== Targeted metabolite panel of feces from DSS-treated mice given galactooligosaccharides and Limosilactobacillus reuteri ==

For one week, male C57BL/6 mice drank water containing 3% dextran sulfate sodium (DSS), a chemical that damages the colonic lining and causes colitis resembling ulcerative colitis. Along with DSS they received a synbiotic made of galactooligosaccharides, a prebiotic that L. reuteri can ferment, and the probiotic bacterium Limosilactobacillus reuteri. Feces were then analysed with a targeted, derivatization-based liquid chromatography–tandem mass spectrometry panel of small metabolites.

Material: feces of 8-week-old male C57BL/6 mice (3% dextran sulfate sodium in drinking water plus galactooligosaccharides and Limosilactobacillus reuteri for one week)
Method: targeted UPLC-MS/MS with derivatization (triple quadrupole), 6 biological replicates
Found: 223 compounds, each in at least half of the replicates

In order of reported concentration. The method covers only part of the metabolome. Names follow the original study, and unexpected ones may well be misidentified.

Acetic acid
Linoleic acid
Glucose
Xylose
Propionic acid
Butyric acid
Lysine
Alanine
Pyroglutamic acid
Glutamic acid
Malic acid
Oleic acid
Aspartic acid
Succinic acid
Methylmalonic acid
Serine
Hexose disaccharide
Leucine
Citrulline
Proline
Valeric acid
Glycine
N-Acetylglucosamine
Valine
N-Acetylneuraminic acid
Lactic acid
Nicotinic acid
Deoxycholic acid 3-sulfate
omega-Muricholic acid
Adrenic acid
Isoleucine
Methionine
Rhamnose
Glutamine
Threonine
Phenylacetic acid
Tyrosine
N1-Methylnicotinamide
Phenylalanine
Ribulose
Arachidonic acid
beta-Muricholic acid
DHA
2-Hydroxyglutaric acid
Isobutyric acid
alpha-Linolenic acid
Xylulose
Palmitoleic acid
Fructose
2-Methylbutyric acid
Pyruvic acid
Histidine
N-Acetylserine
FA 22:5
4-Hydroxyphenylacetic acid
Isovaleric acid
Dihomo-gamma-linolenic acid
Fumaric acid
Maleic acid
Pentadecanoic acid
Arginine
Hydrocinnamic acid
beta-Alanine
Fucose
2-Oxoglutaric acid
Glutaconic acid
5-Aminolevulinic acid
Ketoleucine
GABA
3-Methyl-2-oxovaleric acid
Protocatechuic acid
Hyodeoxycholic acid
Hydroxypropionic acid
2-Aminobutyric acid
12-Ketolithocholic acid
Sarcosine
alpha-Muricholic acid
Tryptophan
Glycolic acid
Citric acid
Imidazolepropionic acid
EPA
Glycylleucine
3-Hydroxybutyric acid
Docosapentaenoic acid
Myristic acid
Indole-3-pyruvic acid
Lithocholic acid
Azelaic acid
3-Methyl-2-oxobutanoic acid
2-Phenylpropionic acid
Glyceraldehyde
Oxalic acid
AMP
Ornithine | found in 5 of 6
Pipecolic acid
Creatine
3-Hydroxyphenylacetic acid
Glyceric acid
Dimethylglycine
Caprylic acid
Asparagine
N-Acetylaspartic acid
Hydroxyphenyllactic acid | found in 5 of 6
Suberic acid
Glutamylalanine
Indoleacetic acid
Gluconolactone
Phenylpyruvic acid
Glycylproline
Aconitic acid
Glutaric acid
Fructose 6-phosphate
Carnitine
4-Hydroxyproline
gamma-Linolenic acid
FA 17:1
Ricinoleic acid
Crotonic acid
Glucose 6-phosphate
Caproic acid
Hyocholic acid | found in 5 of 6
2-Hydroxy-3-methylbutyric acid
FA 13:0
Sebacic acid
N-Acetylglutamine
N-Acetylhistidine
Acetylglycine | found in 3 of 6
Cholic acid
Methylsuccinic acid
Methylmalonylcarnitine
FA 19:2
Capric acid
N-Acetyltyrosine
Lactulose
Isoallolithocholic acid
7-Dehydrocholic acid
2-Hydroxybutyric acid
Lauric acid
Aminocaproic acid
Phenyllactic acid
4-Hydroxybenzoic acid
Pimelic acid
Isolithocholic acid
Isocaproic acid
Nonanoic acid
Malonic acid
Tauromuricholic acid
Citramalic acid
Palmitelaidic acid
10Z-Nonadecenoic acid
CAR 18:1
Ursodeoxycholic acid
4-Aminohippuric acid
CAR 16:0
Indole-3-propionic acid
12-Dehydrocholic acid
Adipic acid
1-Methylhistidine
Glucaric acid
Guanidoacetic acid
Benzoic acid
Myristoleic acid
N-Acetyltryptophan
Taurocholic acid
Homovanillic acid
CAR 18:2
Anserine | found in 5 of 6
Norcholic acid
Vanillic acid
Salicyluric acid
Indole-3-carboxylic acid
Melibiose
FA 15:1
Hippuric acid
Norursodeoxycholic acid
Indole-3-carboxaldehyde
7-Ketolithocholic acid
Isocitric acid | found in 5 of 6
Undecanoic acid
4-Methylhexanoic acid
9E-Tetradecenoic acid
Coumaric acid
4-Hydroxymandelic acid
CAR 3:0;DC
2-Hydroxyisobutyric acid
3-Hydroxyisovaleric acid
Mandelic acid
CAR 18:0
Indolelactic acid
Picolinic acid
Tauro-muricholic acid
Threonic acid
CAR 14:0
3-Methyladipic acid
Methylglutaric acid
2,3-Diaminopropionic acid
2-Oxoadipic acid
S-Methylcysteine
Taurohyodeoxycholic acid
Heptanoic acid
3-(3-Hydroxyphenyl)-3-hydroxypropanoic acid | found in 3 of 6
Taurodeoxycholic acid
2,2-Dimethyladipic acid
Thyronine
2,2-Dimethylsuccinic acid
Glutarylcarnitine
Itaconic acid
5Z-Dodecenoic acid
Pyrrole-2-carboxylic acid
Cinnamic acid
Phenylacetylglutamine | found in 5 of 6
Taurochenodeoxycholic acid
Glycodeoxycholic acid
Tauroursodeoxycholic acid
CAR 12:0
Citraconic acid
CAR 5:0
CAR 3:0 | found in 5 of 6
CAR 8:0
2-Methylbutyrylcarnitine | found in 4 of 6
3-Hydroxyisovalerylcarnitine | found in 3 of 6
CAR 10:0

Microbial fermentation products rank near the top of the list: acetic acid first, with propionic and butyric acids close behind. Diet-derived sugars and linoleic acid are also prominent. Pentadecanoic acid, an odd-chain fatty acid that the study links to the synbiotic's protective effect, ranks among the more abundant metabolites.